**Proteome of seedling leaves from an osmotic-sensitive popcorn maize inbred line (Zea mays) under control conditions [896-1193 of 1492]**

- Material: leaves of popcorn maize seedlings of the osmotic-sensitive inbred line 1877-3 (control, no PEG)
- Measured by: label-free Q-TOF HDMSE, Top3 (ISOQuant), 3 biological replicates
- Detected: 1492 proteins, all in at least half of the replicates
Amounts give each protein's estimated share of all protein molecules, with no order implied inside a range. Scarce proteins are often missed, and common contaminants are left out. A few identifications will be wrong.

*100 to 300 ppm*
A0A804M6P4 (RNA helicase); A0A804MAR1 (Uncharacterized protein); A0A804N3V0 (Tubulin/FtsZ 2-layer sandwich domain-containing protein); A0A804N6L9 (Alpha-galactosidase); A0A804N8I0 (40S ribosomal protein S7); A0A804P5R0 (Coatomer gamma subunit appendage Ig-like subdomain domain-containing protein); A0A804P8K4 (C-CAP/cofactor C-like domain-containing protein); A0A804QJX5 (3-hydroxyacyl-CoA dehydrogenase); A0A804QPP2 (Heat shock 70 kDa protein 14); A0A804R5C9 (Bacterial surface antigen (D15) domain-containing protein); A0A804R6C0 (NADH:ubiquinone oxidoreductase 30kDa subunit domain-containing protein); A0A804R7U4 (LL-diaminopimelate aminotransferase); ACHE (GDSL esterase/lipase ACHE).
ACT1 (Actin-1); AKHSDH1 (Bifunctional aspartokinase/homoserine dehydrogenase 1, chloroplastic); Ann6 (Annexin); atp8 (H(+)-transporting two-sector ATPase); atpF (ATP synthase subunit b, chloroplastic); EFTS (Elongation factor Ts, mitochondrial); EIF6 (Eukaryotic translation initiation factor 6); GATB (Glutamyl-tRNA(Gln) amidotransferase subunit B_ chloroplastic/mitochondrial); glossy8 (B-keto acyl reductase); IRL (Isoflavone reductase homolog IRL); LOC100101531 (Glucose-1-phosphate adenylyltransferase); LOC100170238 (tryptophan synthase); LOC100174972 (Dhurrinase-like B-glucosidase).
LOC100191322 (Electron transfer flavoprotein subunit alpha); LOC100191348 (Tryptophan synthase beta chain-like PALP domain-containing protein); LOC100191418 (Putative beta-D-xylosidase 7); LOC100191507 (WPP domain-containing protein); LOC100191520 (Mitochondrial-processing peptidase subunit beta mitochondrial); LOC100191631 (Beta-galactosidase); LOC100191894 (shikimate dehydrogenase (NADP(+))); LOC100191932 (Alanine racemase N-terminal domain-containing protein); LOC100191942 (Malic enzyme); LOC100192017 (aminodeoxychorismate lyase); LOC100192060 (Blue fluorescent1); LOC100192468 (quinol--cytochrome-c reductase); LOC100192603 (Peroxidase).
LOC100192631 (Cytochrome P450 superfamily protein); LOC100192768 (Soluble epoxide hydrolase); LOC100192838 (PsbP C-terminal domain-containing protein); LOC100192900 (Dihydrolipoamide acetyltransferase component of pyruvate dehydrogenase complex); LOC100192950 (Actin-interacting protein 1-2); LOC100192966 (NAD(P)-binding Rossmann-fold superfamily protein); LOC100193244 (Pyruvate kinase); LOC100193258 (60S ribosomal protein L27); LOC100193344 (Ras-related protein ARA-4); LOC100193398 (Superoxide dismutase); LOC100193491 (Malate dehydrogenase); LOC100193556 (Small ribosomal subunit protein uS7c); LOC100193636 (Acetyl-CoA carboxylase).
LOC100193663 (Malate dehydrogenase); LOC100193726 (Coatomer subunit gamma); LOC100193730 (AB hydrolase-1 domain-containing protein); LOC100193743 (Malate dehydrogenase); LOC100193826 (hydroxyacylglutathione hydrolase); LOC100193827 (non-specific serine/threonine protein kinase); LOC100194026 (Elongation factor Tu); LOC100194050 (Phosphoenolpyruvate carboxylase family protein); LOC100194386 (Shikimate O-hydroxycinnamoyltransferase); LOC100216585 (Acireductone dioxygenase); LOC100216722 (Cysteine synthase); LOC100216841 (Ribosomal protein L19); LOC100216899 (50S ribosomal protein L31).
LOC100217011 (Peroxidase); LOC100217128 (Isocitrate dehydrogenase); LOC100217168 (GrpE protein homolog); LOC100217268 (RRM domain-containing protein); LOC100272475 (Eukaryotic translation initiation factor 3 subunit C); LOC100272560 (HXXXD-type acyl-transferase family protein); LOC100272696 (GrpE protein homolog); LOC100272711 (rRNA N-glycosylase); LOC100272744 (ribose-phosphate diphosphokinase); LOC100272765 (Serine/threonine-protein phosphatase); LOC100272828 (Nucleic acid-binding OB-fold-like protein); LOC100272851 (Eukaryotic translation initiation factor 3 subunit H); LOC100272979 (3-dehydroquinate synthase).
LOC100273137 (Protein MEMO1); LOC100273201 (KOW domain-containing protein); LOC100273202 (Carboxypeptidase); LOC100273341 (Ribosomal protein S18); LOC100273396 (Actin-7); LOC100273450 (RRM domain-containing protein); LOC100273481 (Alpha/beta hydrolase fold-3 domain-containing protein); LOC100273619 (K Homology domain-containing protein); LOC100273650 (Putative carboxylesterase 8); LOC100273789 (HP domain-containing protein); LOC100273881 (Dolichyl-diphosphooligosaccharide--protein glycosyltransferase subunit 2); LOC100273971 (RanBD1 domain-containing protein); LOC100273990 (Pyruvate kinase).
LOC100274026 (Isopropylmalate dehydrogenase-like domain-containing protein); LOC100274056 (OBG-type G domain-containing protein); LOC100274092 (Dolichyl-diphosphooligosaccharide--protein glycosyltransferase 48 kDa subunit); LOC100274222 (Ubiquitin receptor RAD23); LOC100274305 (Photosynthetic NDH subunit of subcomplex B 5 chloroplastic); LOC100274316 (IAA-amino acid hydrolase ILR1-like 4); LOC100274416 (V-type proton ATPase subunit C); LOC100274420 (Seed gene 3); LOC100274445 (AAA+ ATPase domain-containing protein); LOC100274480 (Putative desiccation-related protein LEA14); LOC100274592 (isocitrate dehydrogenase (NADP(+))); LOC100274607 (Beta-galactosidase); LOC100275494 (Rhodanese domain-containing protein).
LOC100277120 (Ribose-phosphate pyrophosphokinase 3_ chloroplastic); LOC100279222 (PABS domain-containing protein); LOC100279253 (aspartate--tRNA ligase); LOC100279368 (Late embryogenesis abundant (LEA) hydroxyproline-rich glycoprotein family); LOC100279855 (HP domain-containing protein); LOC100279871 (fumarate hydratase); LOC100279923 (NADPH--cytochrome P450 reductase); LOC100280064 (Glutamyl-tRNA(Gln) amidotransferase subunit A_ chloroplastic/mitochondrial); LOC100280155 (Phospholipase D); LOC100280169 (Aspartic proteinase A1); LOC100280179 (PsbP domain-containing protein 1 chloroplastic); LOC100280344 (Agmatine deiminase); LOC100280404 (NADH dehydrogenase [ubiquinone] iron-sulfur protein 1 mitochondrial).
LOC100280512 (B5 domain-containing protein); LOC100280631 (Serpin domain-containing protein); LOC100280679 (Nicalin); LOC100280714 (beta-ketoacyl-[acyl-carrier-protein] synthase III); LOC100280801 (40S ribosomal protein S25); LOC100280873 (Protein transport protein Sec61 beta subunit); LOC100281241 (V-type proton ATPase subunit C); LOC100281346 (Protein kinase domain-containing protein); LOC100281378 (Alpha/beta-Hydrolases superfamily protein); LOC100281700 (Aldehyde dehydrogenase); LOC100281971 (60S ribosomal protein L7-1); LOC100282031 (peptidylprolyl isomerase); LOC100282083 (tRNA-binding domain-containing protein).
LOC100282096 (Translation initiation factor IF2/IF5 domain-containing protein); LOC100282099 (PRA1 family protein); LOC100282100 (26S protease regulatory subunit S10B); LOC100282222 (Polyubiquitin 2); LOC100282270 (K Homology domain-containing protein); LOC100282283 (Acetyl-CoA acetyltransferase cytosolic 2); LOC100282288 (Nuclear transport factor 2 (NTF2) family protein with RNA binding (RRM-RBD-RNP motifs) domain); LOC100282341 (Probable methylthioribulose-1-phosphate dehydratase); LOC100282376 (glucose-6-phosphate 1-epimerase); LOC100282555 (ER6 protein); LOC100282612 (PCI domain-containing protein); LOC100282643 (Ferredoxin--NADP reductase_ chloroplastic); LOC100282701 (Anther-specific proline-rich protein APG).
LOC100282878 (Diphosphomevalonate decarboxylase); LOC100283135 (L-ascorbate peroxidase); LOC100283145 (Glycine-rich RNA-binding protein RZ1A); LOC100283301 (6_7-dimethyl-8-ribityllumazine synthase); LOC100283534 (K Homology domain-containing protein); LOC100283595 (NADP-dependent oxidoreductase domain-containing protein); LOC100283738 (Hsp70-interacting protein N-terminal domain-containing protein); LOC100283791 (Fiber protein Fb19); LOC100283826 (Cysteine protease 1); LOC100283841 (Obg-like ATPase 1); LOC100283901 (Ras-related protein RABH1b); LOC100283929 (Jasmonate-induced protein); LOC100283947 (Calnexin).
LOC100283974 (S5 DRBM domain-containing protein); LOC100283981 (Proteasome subunit beta); LOC100284045 (Thioredoxin reductase); LOC100284109 (Ribosome-recycling factor_ chloroplastic); LOC100284127 (SCP2 domain-containing protein); LOC100284265 (Eukaryotic translation initiation factor 3 subunit E); LOC100284305 (ADP/ATP translocase); LOC100284566 (RRM domain-containing protein); LOC100284697 (RNA helicase); LOC100284700 (PCI domain-containing protein); LOC100284805 (10-deacetylbaccatin III 10-O-acetyltransferase); LOC100284832 (Guanosine nucleotide diphosphate dissociation inhibitor); LOC100285102 (STI1 domain-containing protein).
LOC100285246 (40S ribosomal protein S18); LOC100285259 (Alpha-1_4 glucan phosphorylase); LOC100285601 (NAD(P)H dehydrogenase (quinone)); LOC100285733 (peptide-methionine (S)-S-oxide reductase); LOC100285774 (Oxysterol-binding protein-related protein 3B); LOC100285908 (4-coumarate--CoA ligase); LOC100286003 (Heat shock protein 90-6 mitochondrial); LOC100286188 (Temperature-induced lipocalin-1); LOC100286359 (dTDP-4-dehydrorhamnose reductase); LOC100381785 (RNA helicase); LOC100382057 (Ubiquitin-conjugating enzyme E2 variant 1C); LOC100382145 (Armadillo-like repeats domain-containing protein); LOC100382178 (RRM domain-containing protein).
LOC100382491 (Carbonic anhydrase); LOC100382650 (3-hydroxyisobutyryl-CoA hydrolase); LOC100382679 (Outer envelope pore protein 24A chloroplastic); LOC100383045 (PET hydrolase-like domain-containing protein); LOC100383847 (2-oxoglutarate dehydrogenase_ mitochondrial); LOC100384330 (26S proteasome non-ATPase regulatory subunit 2 homolog); LOC100384351 (Coatomer subunit alpha); LOC100384478 (Histidine kinase/HSP90-like ATPase domain-containing protein); LOC100384840 (Coatomer subunit beta); LOC100501272 (Phospho-2-dehydro-3-deoxyheptonate aldolase); LOC100501384 (MA3 domain-containing protein); LOC100501392 (Inosine-5'-monophosphate dehydrogenase); LOC100502086 (Tubulin beta chain).
LOC100502231 (Plasma membrane ATPase); LOC103625882 (beta-glucosidase); LOC103626016 (threonine--tRNA ligase); LOC103627237 (Poly [ADP-ribose] polymerase); LOC103627664 (Enhancer of mRNA-decapping protein 4); LOC103627850 (Clu domain-containing protein); LOC103630277 (Importin N-terminal domain-containing protein); LOC103630457 (GroES-like zinc-binding alcohol dehydrogenase family protein); LOC103630633 (ATP-dependent 6-phosphofructokinase); LOC103631988 (polyribonucleotide nucleotidyltransferase); LOC103633334 (ARM repeat superfamily protein); LOC103635265 (Methylesterase 3); LOC103636117 (Rubisco LSMT substrate-binding domain-containing protein).
LOC103638381 (Formate dehydrogenase_ mitochondrial); LOC103639569 (Cell division cycle protein 48); LOC103641822 (Polyadenylate-binding protein); LOC103645845 (UDP-glycosyltransferases domain-containing protein); LOC103646667 (Tr-type G domain-containing protein); LOC103646865 (Fe-S cluster assembly factor HCF101_ chloroplastic); LOC103647355 (leucine--tRNA ligase); LOC103647867 (Ras-related protein RABH1e); LOC103651223 (Phosphotransferase); LOC103651489 (phosphoglucomutase (alpha-D-glucose-1_6-bisphosphate-dependent)); LOC103652724 (Benzoxazinone synthesis3); LOC103652905 (Protein transport protein SEC23); LOC103654182 (Nudix hydrolase 3).
LOC103654781 (T-complex protein 1 subunit gamma); LOC107275245 (50S ribosomal protein L12-1); LOC107548102 (Peroxidase); LOC118476033 (Mitochondrial carnitine/acylcarnitine carrier-like protein); LOC541781 (Acetyltransferase component of pyruvate dehydrogenase complex); LOC541834 (Glutathione S-transferase); LOC541901 (isopentenyl-diphosphate Delta-isomerase); LOC541933 (NAP1-related protein 2); LOC542012 (Translocase of chloroplast); LOC542072 (Glucose-1-phosphate adenylyltransferase); LOC542117 (tryptophan synthase); LOC542144 (Mitogen-activated protein kinase); LOC542172 (GTP-binding protein SAR1A).
LOC542323 (60S acidic ribosomal protein P2-5); LOC542379 (4-hydroxy-tetrahydrodipicolinate synthase); LOC542386 (ADP/ATP translocase); LOC542400 (Glutamine synthetase); LOC542421 (Calnexin homolog2); LOC542422 (Protein BTR1); LOC542479 (phosphoenolpyruvate carboxylase); LOC542531 (Ras-related protein RIC1); LOC542553 (Ferritin); LOC542588 (Nucleosome assembly protein 1); LOC542710 (glutamate synthase (ferredoxin)); LOC542712 (Fe2OG dioxygenase domain-containing protein); LOC542748 (Thioesterase family protein_ mRNA).
LOC606412 (protein disulfide-isomerase); LOC606414 (protein disulfide-isomerase); MMT1 (Methionine S-methyltransferase); OBAP1A (Oil body-associated protein 1A); OPR8 (12-oxo-phytodienoic acid reductase); PEP4 (Phosphoenolpyruvate carboxylase 2); PER66 (Peroxidase 66); RAF1 (Rubisco accumulation factor 1, chloroplastic); RPP2B (Large ribosomal subunit protein P2B); STM1 (Stomatin-like protein); TUBA6 (Tubulin alpha-6 chain); ZEAMMB73_Zm00001d001939 (Cell division protein FtsZ homolog 1 chloroplastic); ZEAMMB73_Zm00001d002105 (V-type proton ATPase subunit D).
ZEAMMB73_Zm00001d002585 (proline--tRNA ligase); ZEAMMB73_Zm00001d002853 (Putative beta-D-xylosidase 6); ZEAMMB73_Zm00001d003817 (1_4-alpha-glucan branching enzyme); ZEAMMB73_Zm00001d004171 (transketolase); ZEAMMB73_Zm00001d006725 (Eukaryotic peptide chain release factor subunit 1-1); ZEAMMB73_Zm00001d007215 (26S proteasome regulatory subunit 4 homolog A); ZEAMMB73_Zm00001d007564 (Putative ATP synthase 24 kDa subunit mitochondrial); ZEAMMB73_Zm00001d008757 (Eukaryotic translation initiation factor 3 subunit M); ZEAMMB73_Zm00001d011081 (Cytochrome b5); ZEAMMB73_Zm00001d011100 (Eukaryotic translation initiation factor 3 subunit F); ZEAMMB73_Zm00001d013019 (Mitochondrial Rho GTPase); ZEAMMB73_Zm00001d013111 (DnaJ protein); ZEAMMB73_Zm00001d014093 (acetyl-CoA C-acyltransferase).
ZEAMMB73_Zm00001d014792 (Shepherd-like1); ZEAMMB73_Zm00001d016248 (Citrate synthase); ZEAMMB73_Zm00001d016640 (TUDOR-SN protein 1); ZEAMMB73_Zm00001d018389 (Transmembrane 9 superfamily member); ZEAMMB73_Zm00001d021721 (V-type proton ATPase subunit H); ZEAMMB73_Zm00001d025286 (Cytochrome b-c1 complex subunit Rieske_ mitochondrial); ZEAMMB73_Zm00001d027326 (Actin-related protein 4); ZEAMMB73_Zm00001d029457 (protein-disulfide reductase); ZEAMMB73_Zm00001d030346 (Hsp20/alpha crystallin family protein); ZEAMMB73_Zm00001d030694 (Thaumatin-like protein); ZEAMMB73_Zm00001d030701 (ribose-5-phosphate isomerase); ZEAMMB73_Zm00001d031473 (N-acyl-aliphatic-L-amino acid amidohydrolase); ZEAMMB73_Zm00001d031657 (Purple acid phosphatase).
ZEAMMB73_Zm00001d031856 (Glutaredoxin-C5 chloroplastic); ZEAMMB73_Zm00001d032282 (Aminopeptidase); ZEAMMB73_Zm00001d034630 (Leukotriene A-4 hydrolase-like protein); ZEAMMB73_Zm00001d037521 (Acyl-coenzyme A oxidase 4 peroxisomal); ZEAMMB73_Zm00001d038792 (Phosphotransferase); ZEAMMB73_Zm00001d043579 (GDSL esterase/lipase); ZEAMMB73_Zm00001d044103 (adenylate kinase); ZEAMMB73_Zm00001d044315 (V-type proton ATPase subunit); ZEAMMB73_Zm00001d045450 (3-phosphoshikimate 1-carboxyvinyltransferase); ZEAMMB73_Zm00001d045911 (Uncharacterized conserved protein (UCP030210)); ZEAMMB73_Zm00001d047603 (Adenylosuccinate lyase); ZEAMMB73_Zm00001d049179 (O-methyltransferase ZRP4).